TCEAL5 (Transcription elongation factor A like 5) in Macaca mulatta

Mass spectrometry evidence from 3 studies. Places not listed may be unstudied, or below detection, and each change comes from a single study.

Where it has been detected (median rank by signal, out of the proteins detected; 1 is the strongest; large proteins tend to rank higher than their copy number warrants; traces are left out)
primary visual cortex	no. 500 of 1200 (1 study)
carotid artery	no. 1000 of 4500 (1 study)
adrenal gland	no. 2900 of 7100 (1 study)

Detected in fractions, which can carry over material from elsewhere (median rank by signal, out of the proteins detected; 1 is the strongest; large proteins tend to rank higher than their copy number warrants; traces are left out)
prefrontal cortex, heat-stable fraction	no. 160 of 1200 (1 study)